Sus scrofa NP_001041537.1 (ADP-ribosylation factor 4)

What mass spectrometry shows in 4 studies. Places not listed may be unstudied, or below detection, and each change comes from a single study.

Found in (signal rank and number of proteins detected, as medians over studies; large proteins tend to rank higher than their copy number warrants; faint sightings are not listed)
* muscle satellite cells | rank 120 of 2700 (1 study)
* mandibular alveolar bone | rank 210 of 400 (1 study)
* maxillary alveolar bone | rank 230 of 430 (1 study)
* skeletal muscle (upper arm) | rank 570 of 1600 (1 study)
* skeletal muscle | rank 680 of 1800 (2 studies, 600 to 760)
* heart | rank 740 of 1700 (1 study)
* skeletal muscle (thigh) | rank 930 of 1700 (1 study)

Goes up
* skeletal muscle of domestic pigs | DMD exon 52 deletion vs wild type, younger than 1 week | 2.3x (n=4)